== DZNep versus vehicle in mock-infected human A549-ACE2 cells ==

ACE2-expressing A549 lung adenocarcinoma cells were pretreated for 6 hours with 0.75 µM DZNep or PBS and harvested 24 hours later without infection. DZNep is a carbocyclic adenosine analogue that inhibits S-adenosylhomocysteine hydrolase. The resulting accumulation of S-adenosylhomocysteine broadly blocks SAM-dependent methyltransferases.

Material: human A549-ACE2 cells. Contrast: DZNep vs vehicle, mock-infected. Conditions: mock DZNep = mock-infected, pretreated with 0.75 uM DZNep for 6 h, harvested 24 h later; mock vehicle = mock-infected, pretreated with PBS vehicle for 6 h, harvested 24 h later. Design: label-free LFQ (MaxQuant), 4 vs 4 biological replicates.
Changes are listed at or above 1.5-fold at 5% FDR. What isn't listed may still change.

Of 5559 proteins tested, 58 were higher and 48 lower in “mock DZNep” than in “mock vehicle”.

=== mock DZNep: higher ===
gene name	accession	name	factor	consistent replicates
DERPC	P0CG12	Decreased expression in renal and prostate cancer protein	5.5×	4/4
CCDC61	Q9Y6R9	Centrosomal protein CCDC61	2.2×	4/4
TUT1	Q9H6E5	Speckle targeted PIP5K1A-regulated poly(A) polymerase	2.2×	4/4
DMD	P11532	Dystrophin	2×	4/4
UBE2F	Q969M7	NEDD8-conjugating enzyme UBE2F	1.9×	4/4
CLK1	P49759	Dual specificity protein kinase CLK1	1.9×	4/4
PTRH1	Q86Y79	Peptidyl-tRNA hydrolase	1.9×	4/4
PCDH9	Q9HC56	Protocadherin-9	1.8×	4/4
PRKRIP1	Q9H875	PRKR-interacting protein 1	1.8×	4/4
LTBR	P36941	Tumor necrosis factor receptor superfamily member 3	1.8×	4/4
TXN2	Q99757	Thioredoxin, mitochondrial	1.7×	4/4
CMTR2	Q8IYT2	Cap-specific mRNA (nucleoside-2'-O-)-methyltransferase 2	1.7×	4/4
ALKBH2	Q6NS38	DNA oxidative demethylase ALKBH2	1.7×	4/4
CDC45	O75419	Cell division control protein 45 homolog	1.7×	4/4
NOP53	Q9NZM5	Ribosome biogenesis protein NOP53	1.6×	4/4
FKBP11	Q9NYL4	Peptidyl-prolyl cis-trans isomerase FKBP11	1.6×	4/4
PPM1F	P49593	Protein phosphatase 1F	1.6×	4/4
SPIN1	Q9Y657	Spindlin-1	1.6×	4/4
CLK4	Q9HAZ1	Dual specificity protein kinase CLK4	1.6×	4/4
COQ5	Q5HYK3	2-methoxy-6-polyprenyl-1,4-benzoquinol methylase, mitochondrial	1.5×	4/4
CTNNA2	P26232	Catenin alpha-2	1.5×	4/4

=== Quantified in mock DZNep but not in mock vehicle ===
gene name	accession	protein name	replicates detected
RBL1	P28749	Retinoblastoma-like protein 1	4/4
GAL3ST1	Q99999	Galactosylceramide sulfotransferase	4/4
TYK2	P29597	Non-receptor tyrosine-protein kinase TYK2	4/4
PAIP2	Q9BPZ3	Polyadenylate-binding protein-interacting protein 2	4/4
ZNF687	Q8N1G0	Zinc finger protein 687	4/4
ELOVL5	Q9NYP7	Very long chain fatty acid elongase 5	4/4
NDUFS7	O75251	NADH dehydrogenase [ubiquinone] iron-sulfur protein 7, mitochondrial	4/4
SDHD	O14521	Succinate dehydrogenase [ubiquinone] cytochrome b small subunit, mitochondrial	4/4
GPRC5B	Q9NZH0	G-protein coupled receptor family C group 5 member B	4/4
CNPY4	Q8N129	Protein canopy homolog 4	4/4
NCBP2	P52298	Nuclear cap-binding protein subunit 2	4/4
MPLKIP	Q8TAP9	M-phase-specific PLK1-interacting protein	4/4
ITSN1	Q15811	Intersectin-1	4/4
CCND3	P30281	G1/S-specific cyclin-D3	4/4
NDC80	O14777	Kinetochore protein NDC80 homolog	4/4
SLC19A1	P41440	Reduced folate transporter	4/4
CTU2	Q2VPK5	Cytoplasmic tRNA 2-thiolation protein 2	4/4
ZNHIT3	Q15649	Zinc finger HIT domain-containing protein 3	4/4
TGIF1	Q15583	Homeobox protein TGIF1	4/4
RANGRF	Q9HD47	Ran guanine nucleotide release factor	4/4
AREG	P15514	Amphiregulin	4/4
MTRR	Q9UBK8	Methionine synthase reductase	4/4
GCDH	Q92947	Glutaryl-CoA dehydrogenase, mitochondrial	4/4
HSD17B7	P56937	3-keto-steroid reductase/17-beta-hydroxysteroid dehydrogenase 7	4/4
KIN	O60870	DNA/RNA-binding protein KIN17	4/4
HAUS1	Q96CS2	HAUS augmin-like complex subunit 1	4/4
MEAF6	Q9HAF1	Chromatin modification-related protein MEAF6	4/4
ALG6	Q9Y672	Dolichyl pyrophosphate Man9GlcNAc2 alpha-1,3-glucosyltransferase	4/4
RECQL4	O94761	ATP-dependent DNA helicase Q4	4/4
RPS6KB2	Q9UBS0	Ribosomal protein S6 kinase beta-2	4/4
GPX2	P18283	Glutathione peroxidase 2	4/4
MBTPS2	O43462	Membrane-bound transcription factor site-2 protease	4/4
MSL1	Q68DK7	Male-specific lethal 1 homolog	4/4
PHYHIPL	Q96FC7	Phytanoyl-CoA hydroxylase-interacting protein-like	4/4
RABGAP1L	Q5R372	Rab GTPase-activating protein 1-like	4/4
PIGQ	Q9BRB3	Phosphatidylinositol N-acetylglucosaminyltransferase subunit Q	4/4
ACAD10	Q6JQN1	Acyl-CoA dehydrogenase family member 10	4/4

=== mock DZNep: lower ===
gene name	protein id	protein name	factor	consistent replicates
ZNF512B	Q96KM6	Zinc finger protein 512B	5.3×	3/3
SYNPO2	Q9UMS6	Synaptopodin-2	2.2×	3/3
SHQ1	Q6PI26	Protein SHQ1 homolog	2×	3/3
LHFPL2	Q6ZUX7	LHFPL tetraspan subfamily member 2 protein	2×	4/4
MAN1A2	O60476	Mannosyl-oligosaccharide 1,2-alpha-mannosidase IB	1.9×	2/2
GPR108	Q9NPR9	Protein GPR108	1.9×	4/4
GABARAPL1	Q9H0R8	Gamma-aminobutyric acid receptor-associated protein-like 1	1.9×	4/4
CDA	P32320	Cytidine deaminase	1.8×	4/4
NCOA3	Q9Y6Q9	Nuclear receptor coactivator 3	1.7×	4/4
ALDH3B1	P43353	Aldehyde dehydrogenase family 3 member B1	1.7×	4/4
PEX1	O43933	Peroxisomal ATPase PEX1	1.7×	4/4
UBE2E1	P51965	Ubiquitin-conjugating enzyme E2 E1	1.6×	3/3
ETNK1	Q9HBU6	Ethanolamine kinase 1	1.6×	4/4
PTMA	P06454	Prothymosin alpha	1.6×	4/4
ARL4C	P56559	ADP-ribosylation factor-like protein 4C	1.6×	2/2
TNFAIP8	O95379	Tumor necrosis factor alpha-induced protein 8	1.6×	4/4
RPL29	P47914	Large ribosomal subunit protein eL29	1.6×	4/4
LRSAM1	Q6UWE0	E3 ubiquitin-protein ligase LRSAM1	1.6×	4/4
FLCN	Q8NFG4	Folliculin	1.6×	4/4
HACD2	Q6Y1H2	Very-long-chain (3R)-3-hydroxyacyl-CoA dehydratase 2	1.6×	4/4
TYSND1	Q2T9J0	Peroxisomal leader peptide-processing protease	1.6×	4/4
AKAP8L	Q9ULX6	A-kinase anchor protein 8-like	1.6×	4/4
MEF2D	Q14814	Myocyte-specific enhancer factor 2D	1.6×	3/3
MLPH	Q9BV36	Melanophilin	1.5×	4/4
DENR	O43583	Density-regulated protein	1.5×	4/4
TVP23B/TVP23C	Q9NYZ1	Golgi apparatus membrane protein TVP23 homolog B	1.5×	4/4
VMA12	Q8N511	Vacuolar ATPase assembly protein VMA12	1.5×	3/3

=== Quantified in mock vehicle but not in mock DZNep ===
gene name	accession	protein name	replicates detected
RPL22L1	Q6P5R6	Ribosomal protein eL22-like	4/4
PPP1CC	P36873	Serine/threonine-protein phosphatase PP1-gamma catalytic subunit	4/4
EMC9	Q9Y3B6	ER membrane protein complex subunit 9	4/4
MED8	Q96G25	Mediator of RNA polymerase II transcription subunit 8	4/4
RGPD3/RGPD4	A6NKT7	RanBP2-like and GRIP domain-containing protein 3	4/4
RANBP9	Q96S59	Ran-binding protein 9	4/4
QPCTL	Q9NXS2	Glutaminyl-peptide cyclotransferase-like protein	4/4
MTSS2	Q765P7	Protein MTSS 2	4/4
GLCE	O94923	D-glucuronyl C5-epimerase	4/4
TRAPPC5	Q8IUR0	Trafficking protein particle complex subunit 5	4/4
OTUD5	Q96G74	OTU domain-containing protein 5	4/4
CPNE8	Q86YQ8	Copine-8	4/4
POLE2	P56282	DNA polymerase epsilon subunit 2	4/4
HERPUD1	Q15011	Homocysteine-responsive endoplasmic reticulum-resident ubiquitin-like domain member 1 protein	4/4
ZNF460	Q14592	Zinc finger protein 460	4/4
ZSWIM8	A7E2V4	Zinc finger SWIM domain-containing protein 8	4/4
TMEM50A	O95807	Transmembrane protein 50A	4/4
IFFO2	Q5TF58	Intermediate filament family orphan 2	4/4
AGA	P20933	N(4)-(beta-N-acetylglucosaminyl)-L-asparaginase	4/4
TUT4	Q5TAX3	Terminal uridylyltransferase 4	4/4
C18orf21	Q32NC0	UPF0711 protein C18orf21	4/4

The largest measured fold change is a 5.5-fold rise in DERPC. The cap 2'-O-ribose methyltransferase CMTR2 and the SAM-dependent methyltransferase COQ5 also increase, consistent with cells responding to loss of methylation capacity. Most other changes are below two-fold.